## Gallus gallus BLB2 – MHC class II beta chain 2

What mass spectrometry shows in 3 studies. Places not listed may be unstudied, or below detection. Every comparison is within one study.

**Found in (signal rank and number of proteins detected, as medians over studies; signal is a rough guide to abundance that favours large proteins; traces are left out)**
* bursa of Fabricius (Gallus gallus with Reticuloendotheliosis virus)	#2200 of 5600 (1 study)
* liver	#2500 of 5300 (1 study)

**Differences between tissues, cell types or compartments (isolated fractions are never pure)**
* migrasomes (collagen) vs cell body — Gallus gallus embryo cells — 2.1-fold higher (n=3)